**Proteins of Bacillus subtilis NCIB 3610 colonies after 24 hours on agar plates [1-421 of 1265]**

Bacillus subtilis NCIB 3610 is the undomesticated, biofilm-forming ancestor of the common laboratory strain 168. Here whole colonies were harvested after 24 hours of growth on plates, and their proteins were identified by tandem mass spectrometry and counted by matched spectra. The samples belong to a multi-species collection of bacterial proteomes assembled as training data for deep-learning peptide sequencing.

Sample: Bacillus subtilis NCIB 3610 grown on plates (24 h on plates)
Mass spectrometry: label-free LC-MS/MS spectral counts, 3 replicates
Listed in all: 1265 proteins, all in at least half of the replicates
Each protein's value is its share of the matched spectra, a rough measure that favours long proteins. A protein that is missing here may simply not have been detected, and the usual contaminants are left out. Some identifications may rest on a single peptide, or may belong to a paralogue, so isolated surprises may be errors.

1. Elongation factor Tu (tuf) | 1.3%
2. ATP synthase subunit beta (atpD) | 1.2%
3. aconitate hydratase (WP_003245728.1) | 1.2%
4. Flagellin (hag) | 1.2%
5. Oligopeptide-binding protein OppA (oppA) | 1.1%
6. Chaperonin GroEL (groEL) | 0.87%
7. ATP-dependent protease PrkA (prkA) | 0.81%
8. Pyruvate carboxylase (pyc) | 0.71%
9. Major intracellular serine protease (isp) | 0.68%
10. Bacillopeptidase F (bpr) | 0.67%
11. Maltodextrin-binding protein MdxE (mdxE) | 0.67%
12. Elongation factor G (fusA) | 0.66%
13. ATP synthase subunit alpha (atpA) | 0.63%
14. Protein LiaH (liaH) | 0.62%
15. Stage IV sporulation protein A (spoIVA) | 0.6%
16. Enolase (eno) | 0.59%
17. Minor extracellular protease Vpr (vpr) | 0.58%
18. oligopeptide-binding protein AppA (WP_003245082.1) | 0.58%
19. Trigger factor (tig) | 0.57%
20. Maltose-6'-phosphate glucosidase (glvA) | 0.56%
21. Oligo-1,6-glucosidase 1 (malL) | 0.53%
22. Probable acyl-CoA dehydrogenase (fadE) | 0.48%
23. FMN-dependent NADH:quinone oxidoreductase 2 (azoR2) | 0.48%
24. Glutamine synthetase (glnA) | 0.48%
25. Chaperone protein DnaK (dnaK) | 0.48%
26. 1-pyrroline-5-carboxylate dehydrogenase (WP_003234655.1) | 0.48%
27. Oligopeptidase PepF (pepF) | 0.47%
28. Transketolase (tkt) | 0.46%
29. Isocitrate dehydrogenase [NADP] (icd) | 0.45%
30. Elongation factor Ts (tsf) | 0.44%
31. Pyruvate dehydrogenase E1 component subunit alpha (pdhA) | 0.44%
32. Probable 3-hydroxyacyl-CoA dehydrogenase (fadN) | 0.43%
33. DNA-directed RNA polymerase subunit beta' (rpoC) | 0.43%
34. DNA-directed RNA polymerase subunit beta (rpoB) | 0.42%
35. alpha-glycosidase (WP_010886619.1) | 0.42%
36. Negative regulator of genetic competence ClpC/MecB (clpC) | 0.42%
37. Malate dehydrogenase (mdh) | 0.41%
38. Superoxide dismutase [Mn] (sodA) | 0.41%
39. Spore crust protein CgeA (cgeA) | 0.4%
40. 30S ribosomal protein S1 homolog (WP_003230556.1) | 0.39%
41. dihydrolipoyl dehydrogenase (WP_003232309.1) | 0.39%
42. Vegetative catalase (katA) | 0.38%
43. 50S ribosomal protein L7/L12 (WP_003156436.1) | 0.37%
44. Probable fructose-bisphosphate aldolase (fbaA) | 0.37%
45. Pyruvate dehydrogenase E1 component subunit beta (pdhB) | 0.37%
46. Phosphoglycerate kinase (pgk) | 0.36%
47. Cell wall-associated protease (wprA) | 0.36%
48. betaine-aldehyde dehydrogenase (WP_009968973.1) | 0.35%
49. Large ribosomal subunit protein uL2 (rplB) | 0.35%
50. Citrate synthase 2 (citZ) | 0.35%
51. Electron transfer flavoprotein subunit alpha (etfA) | 0.33%
52. Polyribonucleotide nucleotidyltransferase (pnp) | 0.33%
53. Probable acyl-CoA dehydrogenase YngJ (yngJ) | 0.33%
54. Glyceraldehyde-3-phosphate dehydrogenase 1 (gapA) | 0.33%
55. ABC transporter guanosine-binding protein NupN (nupN) | 0.33%
56. DNA-directed RNA polymerase subunit alpha (rpoA) | 0.32%
57. oligopeptide ABC transporter substrate-binding protein (WP_003232612.1) | 0.31%
58. Stage VI sporulation protein D (spoVID) | 0.31%
59. Pyruvate kinase (pyk) | 0.31%
60. Putative sugar dehydratase/epimerase YfnG (yfnG) | 0.3%
61. Acetyl-coenzyme A synthetase (acsA) | 0.3%
62. Small ribosomal subunit protein uS3 (rpsC) | 0.3%
63. Dihydrolipoyllysine-residue acetyltransferase component of pyruvate dehydrogenase complex (pdhC) | 0.3%
64. asparagine synthetase B (WP_003233080.1) | 0.3%
65. 2-methylcitrate dehydratase (WP_009967689.1) | 0.3%
66. formaldehyde dehydrogenase, glutathione-independent (WP_003243580.1) | 0.29%
67. Inosine-5'-monophosphate dehydrogenase (guaB) | 0.29%
68. D-aminopeptidase (dppA) | 0.28%
69. Probable spore germination lipoprotein YhcN (yhcN) | 0.28%
70. Fumarate hydratase class II (fumC) | 0.28%
71. Cysteine--tRNA ligase (cysS) | 0.28%
72. Putative phage-related protein YobO (yobO) | 0.28%
73. Triosephosphate isomerase (tpiA) | 0.27%
74. Spore coat protein F-like protein YhcQ (yhcQ) | 0.27%
75. Major biofilm matrix component (tasA) | 0.27%
76. Cysteine synthase (cysK) | 0.27%
77. translation initiation factor IF-2 (WP_003231906.1) | 0.27%
78. (R,R)-butanediol dehydrogenase (bdhA) | 0.27%
79. ATP-dependent protease ATPase subunit ClpY (clpY) | 0.27%
80. SpoIVD-associated factor A (safA) | 0.26%
81. fructose-6-phosphate aldolase (WP_003227626.1) | 0.26%
82. Uncharacterized protein YuaE (yuaE) | 0.26%
83. Valine--tRNA ligase (valS) | 0.26%
84. Succinate--CoA ligase [ADP-forming] subunit beta (sucC) | 0.26%
85. zinc protease (WP_009967270.1) | 0.25%
86. quinol oxidase subunit 2 (WP_003243245.1) | 0.25%
87. 1-pyrroline-5-carboxylate dehydrogenase (WP_003243454.1) | 0.25%
88. L-lysine 2,3-aminomutase (WP_004399420.1) | 0.24%
89. peptide ABC transporter substrate-binding protein (WP_009968006.1) | 0.24%
90. Large ribosomal subunit protein uL5 (rplE) | 0.24%
91. 2,3-bisphosphoglycerate-independent phosphoglycerate mutase (gpmI) | 0.24%
92. Ketol-acid reductoisomerase (NADP(+)) (ilvC) | 0.24%
93. DNA-binding protein HU 1 (hbs) | 0.24%
94. Iron-sulfur cluster assembly protein SufD (sufD) | 0.24%
95. Manganese-dependent inorganic pyrophosphatase (ppaC) | 0.24%
96. Maltose phosphorylase (mdxK) | 0.23%
97. GMP synthetase (WP_009968830.1) | 0.23%
98. NAD-dependent malic enzyme 3 (malS) | 0.22%
99. Uncharacterized protein YqjE (yqjE) | 0.22%
100. Thioredoxin (trxA) | 0.22%
101. Phosphoenolpyruvate carboxykinase (ATP) (pckA) | 0.22%
102. Aspartate-semialdehyde dehydrogenase (asd) | 0.21%
103. aspartyl/glutamyl-tRNA amidotransferase subunit B (WP_003219444.1) | 0.21%
104. Leucine--tRNA ligase (leuS) | 0.21%
105. Peptidase T (pepT) | 0.21%
106. Electron transfer flavoprotein subunit beta (etfB) | 0.21%
107. Small ribosomal subunit protein uS7 (rpsG) | 0.21%
108. Small ribosomal subunit protein uS2 (rpsB) | 0.21%
109. Arginine--tRNA ligase (argS) | 0.21%
110. 4-hydroxy-tetrahydrodipicolinate synthase (dapA) | 0.21%
111. Alkyl hydroperoxide reductase C (ahpC) | 0.21%
112. Ribosome-recycling factor (frr) | 0.21%
113. Catalase X (katX) | 0.21%
114. Aldo-keto reductase IolS (iolS) | 0.21%
115. Small ribosomal subunit protein uS5 (rpsE) | 0.21%
116. Aryl-phospho-beta-D-glucosidase BglH (bglH) | 0.2%
117. peptidase M24 (WP_003230224.1) | 0.2%
118. Uncharacterized lipoprotein YcdA (ycdA) | 0.2%
119. 3-oxoacyl-[acyl-carrier-protein] synthase 2 (fabF) | 0.2%
120. Glycerol kinase (glpK) | 0.2%
121. ATP-dependent zinc metalloprotease FtsH (ftsH) | 0.2%
122. cytochrome c oxidase subunit 2 (WP_003232248.1) | 0.2%
123. Serine hydroxymethyltransferase (glyA) | 0.2%
124. Uncharacterized ABC transporter ATP-binding protein YkpA (ykpA) | 0.19%
125. UPF0342 protein YheA (yheA) | 0.19%
126. ATP synthase subunit b (atpF) | 0.19%
127. Laccase (cotA) | 0.19%
128. Spore coat protein E (cotE) | 0.19%
129. Ribonuclease R (rnr) | 0.19%
130. aspartate aminotransferase family protein (WP_003244741.1) | 0.19%
131. leucine dehydrogenase (WP_003230309.1) | 0.19%
132. Large ribosomal subunit protein uL4 (rplD) | 0.19%
133. spore coat protein (WP_003229026.1) | 0.19%
134. Serine protease AprX (aprX) | 0.19%
135. 2',3'-cyclic-nucleotide 2'-phosphodiesterase (WP_003244452.1) | 0.19%
136. Serine--tRNA ligase (serS) | 0.18%
137. Carboxypeptidase 1 (ypwA) | 0.18%
138. Thiol peroxidase (tpx) | 0.18%
139. Flotillin-like protein FloA (floA) | 0.18%
140. amidohydrolase (WP_009968789.1) | 0.18%
141. 50S ribosomal protein L1 (WP_009966323.1) | 0.18%
142. General stress protein 20U (dps) | 0.18%
143. dTDP-glucose 4,6-dehydratase (rfbB) | 0.18%
144. Large ribosomal subunit protein uL10 (rplJ) | 0.18%
145. Putative aminopeptidase YhfE (yhfE) | 0.18%
146. Acetoin:2,6-dichlorophenolindophenol oxidoreductase subunit beta (acoB) | 0.17%
147. Cystathionine gamma-lyase (mccB) | 0.17%
148. Small ribosomal subunit protein uS13 (rpsM) | 0.17%
149. D-alanine aminotransferase (dat) | 0.17%
150. Glutamate--tRNA ligase (gltX) | 0.17%
151. Vegetative protein 296 (sufC) | 0.17%
152. Iron-sulfur cluster assembly protein SufB (sufB) | 0.17%
153. Glutamyl-tRNA(Gln) amidotransferase subunit A (gatA) | 0.17%
154. Probable NADH-dependent butanol dehydrogenase 1 (yugJ) | 0.17%
155. Transcription elongation factor GreA (greA) | 0.17%
156. 2-oxoisovalerate dehydrogenase subunit beta (bfmBAB) | 0.17%
157. dipeptidase PepV (WP_004399126.1) | 0.17%
158. 6-phosphogluconate dehydrogenase, NADP(+)-dependent, decarboxylating (gndA) | 0.17%
159. succinate dehydrogenase flavoprotein subunit (WP_009969050.1) | 0.16%
160. 6-phosphogluconolactonase (pgl) | 0.16%
161. Methionine--tRNA ligase (metG) | 0.16%
162. Tyrosine--tRNA ligase 1 (WP_003229300.1) | 0.16%
163. Glucose 1-dehydrogenase (gdh) | 0.16%
164. Isoleucine--tRNA ligase (ileS) | 0.16%
165. NAD-dependent malic enzyme (WP_003229415.1) | 0.16%
166. Glycine--tRNA ligase beta subunit (glyS) | 0.16%
167. Purine nucleoside phosphorylase 1 (punA) | 0.16%
168. Small ribosomal subunit protein uS8 (rpsH) | 0.16%
169. S-adenosylmethionine synthase (metK) | 0.16%
170. ATP synthase gamma chain (atpG) | 0.16%
171. Uncharacterized protein YvlB (yvlB) | 0.16%
172. Uncharacterized protein YjoA (yjoA) | 0.16%
173. Putative NADP-dependent oxidoreductase YfmJ (yfmJ) | 0.15%
174. Probable spore germination lipoprotein YlaJ (ylaJ) | 0.15%
175. Acetyl-CoA acetyltransferase (mmgA) | 0.15%
176. Aspartokinase 1 (dapG) | 0.15%
177. Aspartate--tRNA(Asp/Asn) ligase (aspS) | 0.15%
178. Large ribosomal subunit protein uL18 (rplR) | 0.15%
179. Acetoin:2,6-dichlorophenolindophenol oxidoreductase subunit alpha (acoA) | 0.15%
180. UPF0173 metal-dependent hydrolase YtkL (ytkL) | 0.15%
181. 3-ketoacyl-CoA thiolase (fadA) | 0.15%
182. phosphoenolpyruvate--protein phosphotransferase (WP_003218638.1) | 0.15%
183. menaquinol:cytochrome c oxidoreductase (ABN11610.1) | 0.15%
184. ATP-dependent Clp protease proteolytic subunit (clpP) | 0.15%
185. Coproheme decarboxylase (chdC) | 0.15%
186. Threonine synthase (thrC) | 0.14%
187. Dihydrolipoyllysine-residue succinyltransferase component of 2-oxoglutarate dehydrogenase complex (odhB) | 0.14%
188. Small ribosomal subunit protein bS6 (rpsF) | 0.14%
189. Ribonuclease J1 (rnjA) | 0.14%
190. Alpha-galactosidase (melA) | 0.14%
191. Uncharacterized protein YmfJ (ymfJ) | 0.14%
192. Small ribosomal subunit protein uS4 (rpsD) | 0.14%
193. Large ribosomal subunit protein bL17 (rplQ) | 0.14%
194. Large ribosomal subunit protein uL3 (rplC) | 0.14%
195. acetylornithine deacetylase (WP_003230842.1) | 0.14%
196. Sporulation-specific transcription factor SpoVIF (spoVIF) | 0.14%
197. small acid-soluble spore protein gamma-type (ABS31531.1) | 0.14%
198. Uncharacterized protein YxbC (yxbC) | 0.14%
199. Cold shock protein CspD (cspD) | 0.14%
200. NADPH dehydrogenase (namA) | 0.14%
201. Uncharacterized zinc protease YmxG (ymxG) | 0.14%
202. nucleoside-diphosphate kinase (WP_003225522.1) | 0.14%
203. Putative aminopeptidase YsdC (ysdC) | 0.14%
204. Uncharacterized membrane protein YhaH (yhaH) | 0.14%
205. NH(3)-dependent NAD(+) synthetase (nadE) | 0.14%
206. phosphopentomutase (WP_003230444.1) | 0.14%
207. Foldase protein PrsA (prsA) | 0.14%
208. Ferredoxin--NADP reductase 2 (yumC) | 0.14%
209. Ornithine aminotransferase (rocD) | 0.14%
210. glyoxal reductase (WP_003243374.1) | 0.14%
211. Biotin carboxylase 1 (accC1) | 0.14%
212. D-alanine--D-alanine ligase A (WP_003246721.1) | 0.14%
213. Intracellular exo-alpha-(1->5)-L-arabinofuranosidase 1 (abfA) | 0.13%
214. peptide ABC transporter ATP-binding protein (WP_003232952.1) | 0.13%
215. Lipoamide acyltransferase component of branched-chain alpha-keto acid dehydrogenase complex (bfmBB) | 0.13%
216. spore coat protein (WP_003245374.1) | 0.13%
217. Flotillin-like protein FloT (floT) | 0.13%
218. Uncharacterized aminotransferase YodT (yodT) | 0.13%
219. Small, acid-soluble spore protein I (sspI) | 0.13%
220. Probable enoyl-CoA hydratase (fadB) | 0.13%
221. Protein YloV (yloV) | 0.13%
222. Cold shock protein CspB (cspB) | 0.13%
223. Probable siderophore-binding lipoprotein YfiY (yfiY) | 0.13%
224. Probable oligo-1,6-glucosidase 3 (yugT) | 0.13%
225. Alanine--tRNA ligase (alaS) | 0.13%
226. ABC transporter glutamine-binding protein GlnH (glnH) | 0.13%
227. hypothetical protein (WP_004399080.1) | 0.13%
228. Peptidyl-prolyl cis-trans isomerase B (ppiB) | 0.13%
229. Spore coat protein B (cotB) | 0.13%
230. Lysine--tRNA ligase (lysS) | 0.13%
231. Sulfite reductase [NADPH] flavoprotein alpha-component (cysJ) | 0.13%
232. 2-methylisocitrate lyase (mmgF) | 0.12%
233. Arginine-binding extracellular protein ArtP (artP) | 0.12%
234. Uncharacterized protein YfnD (yfnD) | 0.12%
235. Spore coat polysaccharide biosynthesis protein SpsE (spsE) | 0.12%
236. Probable 6-phospho-beta-glucosidase (licH) | 0.12%
237. 50S ribosomal protein L11 (WP_003156430.1) | 0.12%
238. Cysteine desulfurase SufS (sufS) | 0.12%
239. ATP-dependent Clp protease ATP-binding subunit ClpX (clpX) | 0.12%
240. carboxylase (WP_003244869.1) | 0.12%
241. Alanine dehydrogenase (ald) | 0.12%
242. Glucose-6-phosphate 1-dehydrogenase (zwf) | 0.12%
243. NADH dehydrogenase-like protein YumB (yumB) | 0.12%
244. Oligopeptide transport ATP-binding protein OppF (oppF) | 0.12%
245. Succinate--CoA ligase [ADP-forming] subunit alpha (sucD) | 0.12%
246. Adenylate kinase (adk) | 0.12%
247. 4-deoxy-L-threo-5-hexosulose-uronate ketol-isomerase (kduI) | 0.12%
248. Large ribosomal subunit protein bL19 (rplS) | 0.12%
249. spore coat protein (WP_009968348.1) | 0.12%
250. Proline--tRNA ligase (proS) | 0.11%
251. beta-galactosidase (WP_003228286.1) | 0.11%
252. Delta-aminolevulinic acid dehydratase (hemB) | 0.11%
253. Sporulation-specific transcriptional regulator GerR (gerR) | 0.11%
254. Phosphocarrier protein HPr (ptsH) | 0.11%
255. L-Ala-D/L-Glu epimerase (ykfB) | 0.11%
256. 2,3,4,5-tetrahydropyridine-2,6-dicarboxylate N-acetyltransferase (WP_003218680.1) | 0.11%
257. hypothetical protein (WP_003245228.1) | 0.11%
258. Probable cytosol aminopeptidase (pepA) | 0.11%
259. Phosphate acetyltransferase (pta) | 0.11%
260. Aminopeptidase AmpS (ampS) | 0.11%
261. Arginase (rocF) | 0.11%
262. co-chaperone GroES (WP_003155970.1) | 0.11%
263. swarming motility protein SwrC (WP_003242663.1) | 0.11%
264. Adenine phosphoribosyltransferase (apt) | 0.11%
265. Glutamine--fructose-6-phosphate aminotransferase [isomerizing] (glmS) | 0.11%
266. 30S ribosomal protein S10 (WP_003156464.1) | 0.11%
267. Coproporphyrin III ferrochelatase (cpfC) | 0.11%
268. Large ribosomal subunit protein uL6 (rplF) | 0.11%
269. bifunctional glyoxylate/hydroxypyruvate reductase B (WP_003244518.1) | 0.11%
270. Protein translocase subunit SecA (secA) | 0.11%
271. Spore germination protein GerE (gerE) | 0.11%
272. sporulation protein (WP_003246594.1) | 0.11%
273. Uncharacterized protein YtxH (ytxH) | 0.11%
274. Acetate kinase (ackA) | 0.11%
275. Protein YxeE (yxeE) | 0.11%
276. Protein YukE (yukE) | 0.1%
277. Uncharacterized spore protein YtfJ (ytfJ) | 0.1%
278. S-ribosylhomocysteine lyase (luxS) | 0.1%
279. Global transcriptional regulator CodY (codY) | 0.1%
280. 2-oxoisovalerate dehydrogenase subunit alpha (bfmBAA) | 0.1%
281. 3-phosphoshikimate 1-carboxyvinyltransferase (aroA) | 0.1%
282. Phosphoglucosamine mutase (glmM) | 0.1%
283. Uncharacterized oxidoreductase YqkF (yqkF) | 0.099%
284. Uncharacterized protein YpzA (ypzA) | 0.099%
285. Elongation factor P (efp) | 0.098%
286. General stress protein 14 (ywrO) | 0.098%
287. 3-hydroxybutyryl-CoA dehydrogenase (WP_009969013.1) | 0.097%
288. scyllo-inositol 2-dehydrogenase (NADP(+)) IolW (iolW) | 0.096%
289. Dipicolinate synthase subunit B (dpaB) | 0.096%
290. Uncharacterized protein YabR (yabR) | 0.096%
291. Uncharacterized sugar epimerase YhfK (yhfK) | 0.094%
292. Purine nucleoside phosphorylase DeoD-type (deoD) | 0.094%
293. hypoxanthine phosphoribosyltransferase (WP_003243566.1) | 0.094%
294. 1,4-dihydroxy-2-naphthoyl-CoA synthase (menB) | 0.094%
295. amidohydrolase (WP_009968876.1) | 0.093%
296. Peptide chain release factor 1 (prfA) | 0.092%
297. Cytochrome P450 (cypA) | 0.092%
298. Uncharacterized protein YisT (yisT) | 0.092%
299. Small, acid-soluble spore protein Tlp (tlp) | 0.091%
300. Aspartate aminotransferase (aspB) | 0.09%
301. Penicillin-binding protein 1A/1B (ponA) | 0.09%
302. NADH dehydrogenase (ahpF) | 0.09%
303. Para-nitrobenzyl esterase (pnbA) | 0.09%
304. WP_003246161.1 | 0.088%
305. Spore coat polysaccharide biosynthesis protein SpsC (spsC) | 0.088%
306. Putative cysteine protease YraA (yraA) | 0.088%
307. 2-deoxyribose-5-phosphate aldolase (WP_009969162.1) | 0.088%
308. Uncharacterized protein YneT (yneT) | 0.087%
309. Spore coat protein GerQ (gerQ) | 0.087%
310. Putative enoyl-CoA hydratase/isomerase YhaR (yhaR) | 0.087%
311. Small, acid-soluble spore protein J (sspJ) | 0.087%
312. ATP synthase epsilon chain (atpC) | 0.087%
313. Citrate/2-methylcitrate synthase (mmgD) | 0.087%
314. Ribosome-binding ATPase YchF (ychF) | 0.087%
315. Uncharacterized glycosyltransferase YfnE (yfnE) | 0.086%
316. Biotin carboxyl carrier protein of acetyl-CoA carboxylase (accB) | 0.086%
317. PTS system glucose-specific EIICBA component (ptsG) | 0.086%
318. Uracil phosphoribosyltransferase (upp) | 0.086%
319. Uncharacterized peptidase YuxL (yuxL) | 0.085%
320. Dihydroxy-acid dehydratase (ilvD) | 0.085%
321. Phenylalanine--tRNA ligase beta subunit (pheT) | 0.085%
322. DEAD-box ATP-dependent RNA helicase CshA (cshA) | 0.084%
323. UDP-glucosyltransferase (WP_009966676.1) | 0.084%
324. NADH dehydrogenase-like protein YjlD (yjlD) | 0.083%
325. Long-chain-fatty-acid--CoA ligase (lcfA) | 0.083%
326. Putative phosphoesterase YjcG (yjcG) | 0.083%
327. Glycine betaine transport ATP-binding protein OpuAA (opuAA) | 0.082%
328. Pyridoxal 5'-phosphate synthase subunit PdxS (pdxS) | 0.082%
329. UDP-N-acetylmuramoyl-tripeptide--D-alanyl-D-alanine ligase (murF) | 0.082%
330. Dihydrolipoyllysine-residue acetyltransferase component of acetoin cleaving system (acoC) | 0.082%
331. Ribose-phosphate pyrophosphokinase (prs) | 0.081%
332. Putative NAD(P)H nitroreductase YfhC (yfhC) | 0.081%
333. Spore coat protein S (cotS) | 0.08%
334. Biotin carboxylase 2 (accC2) | 0.08%
335. Stage II sporulation protein Q (spoIIQ) | 0.08%
336. D-3-phosphoglycerate dehydrogenase (serA) | 0.08%
337. Spore protein YabP (yabP) | 0.08%
338. Small, acid-soluble spore protein A (sspA/sspB) | 0.079%, found in 2 of 3
339. Ribulokinase (araB) | 0.079%
340. Stage III sporulation protein AH (spoIIIAH) | 0.079%
341. Uncharacterized protein YqfT (yqfT) | 0.078%
342. phosphoglucomutase (WP_009968862.1) | 0.078%
343. ATP synthase subunit C (WP_003151167.1) | 0.078%
344. D-alanyl-D-alanine carboxypeptidase DacF (dacF) | 0.078%
345. Small ribosomal subunit protein uS15 (rpsO) | 0.078%
346. Succinate-semialdehyde dehydrogenase [NADP(+)] (gabD) | 0.078%
347. Dipicolinate synthase subunit A (dpaA) | 0.078%
348. Long-chain-fatty-acid--CoA ligase (lcfB) | 0.077%
349. Flagellar basal-body rod protein FlgG (flgG) | 0.077%
350. hypothetical protein (WP_004398987.1) | 0.076%
351. Oligosaccharides import ATP-binding protein MsmX (msmX) | 0.076%
352. Spore coat polysaccharide biosynthesis protein SpsL (spsL) | 0.076%
353. Probable succinyl-CoA:3-ketoacid coenzyme A transferase subunit A (scoA) | 0.076%
354. Stage V sporulation protein R (spoVR) | 0.076%
355. Putative aminopeptidase YtoP (ytoP) | 0.076%
356. Aerobic glycerol-3-phosphate dehydrogenase (glpD) | 0.076%
357. UDP-glucose 4-epimerase (galE) | 0.076%
358. Putative acyl-CoA synthetase YngI (yngI) | 0.076%
359. Galactose-1-phosphate uridylyltransferase (galT) | 0.075%
360. Spore germination protein GerM (gerM) | 0.075%
361. Sulfite reductase [NADPH] hemoprotein beta-component (cysI) | 0.075%
362. Small, acid-soluble spore protein B (sspB) | 0.075%, found in 2 of 3
363. Biofilm-surface layer protein A (bslA) | 0.074%
364. 50S ribosomal protein L30 (WP_003156497.1) | 0.074%
365. 8-amino-7-oxononanoate synthase 1 (kbl) | 0.074%
366. Stress response UPF0229 protein YhbH (yhbH) | 0.074%
367. Uncharacterized protein YfnF (yfnF) | 0.074%
368. Septum site-determining protein DivIVA (divIVA) | 0.074%
369. Asparagine--tRNA ligase (asnS) | 0.073%
370. NAD-dependent malic enzyme 1 (mleA) | 0.073%
371. Stage V sporulation protein T (spoVT) | 0.073%
372. 50S ribosomal protein L22 (WP_003156475.1) | 0.072%
373. L-Lysine--8-amino-7-oxononanoate transaminase (bioK) | 0.072%
374. CTP synthase (pyrG) | 0.072%
375. Cytidylate kinase (cmk) | 0.072%
376. Spore coat polysaccharide biosynthesis protein SpsD (spsD) | 0.071%
377. Urocanate hydratase (hutU) | 0.071%
378. Protein IolH (iolH) | 0.071%
379. ComE operon protein 4 (comER) | 0.07%
380. Putative Rieske 2Fe-2S iron-sulfur protein YhfW (yhfW) | 0.07%
381. Uncharacterized oxidoreductase YccK (yccK) | 0.07%
382. tRNA nuclease WapA (wapA) | 0.07%
383. Uncharacterized protein YutG (yutG) | 0.07%
384. gamma-D-glutamyl-L-lysine endopeptidase (WP_003245577.1) | 0.07%
385. Beta-hexosaminidase (nagZ) | 0.069%
386. Uncharacterized protein YusN (yusN) | 0.068%
387. glutamate dehydrogenase (WP_009968999.1) | 0.068%
388. Disulfide bond formation protein D (bdbD) | 0.068%
389. Ribonuclease Y (rny) | 0.068%
390. beta-phosphoglucomutase (WP_003228210.1) | 0.067%
391. Chaperone protein HtpG (htpG) | 0.067%
392. glutamate synthase (WP_003231460.1) | 0.067%
393. Manganese-binding lipoprotein MntA (mntA) | 0.066%
394. Threonine--tRNA ligase 1 (thrS) | 0.066%
395. Protein CgeC (cgeC) | 0.066%
396. peptide deformylase (WP_003245474.1) | 0.066%
397. acyl--CoA ligase (WP_003229331.1) | 0.066%
398. alpha/beta hydrolase (WP_003243419.1) | 0.065%
399. aspartate phosphatase (WP_003245360.1) | 0.065%
400. 5-methyltetrahydropteroyltriglutamate--homocysteine methyltransferase (metE) | 0.064%
401. Thioredoxin reductase (trxB) | 0.064%
402. Stage V sporulation protein AD (spoVAD) | 0.064%
403. Putative PTS system EIIBC component YbbF (ybbF) | 0.064%
404. Bacilliredoxin BrxB (brxB) | 0.064%
405. Sporulation-control protein spo0M (spo0M) | 0.063%
406. 50S ribosomal protein L29 (WP_003156482.1) | 0.062%
407. hypothetical protein (WP_009968092.1) | 0.062%
408. Small ribosomal subunit protein bS18 (rpsR) | 0.062%
409. Phosphoserine phosphatase (serB) | 0.062%
410. Lipoate-protein ligase LplJ (lplJ) | 0.062%
411. Small ribosomal subunit protein bS16 (rpsP) | 0.062%
412. Glycine cleavage system H protein (gcvH) | 0.062%
413. Acyl-CoA dehydrogenase (acdA) | 0.061%
414. Probable glycine dehydrogenase (decarboxylating) subunit 1 (gcvPA) | 0.061%
415. Probable NADH-dependent flavin oxidoreductase YqiG (yqiG) | 0.06%
416. 50S ribosomal protein L23 (WP_003156467.1) | 0.06%
417. GTPase Der (der) | 0.06%
418. Cortical fragment-lytic enzyme (sleL) | 0.06%
419. N-acetyltransferase (WP_004399564.1) | 0.06%
420. thioredoxin (WP_003245371.1) | 0.06%
421. Protein GrpE (grpE) | 0.06%

Alongside translation factors, chaperones and central metabolic enzymes, the top includes flagellin and several proteases (secreted Bpr and Vpr, cell-wall-associated WprA and intracellular Isp), plus the oligopeptide-binding proteins OppA and AppA. The sporulation protein SpoIVA and the spore crust protein CgeA are already prominent, suggesting that a colony at this stage mixes vegetative and sporulating cells.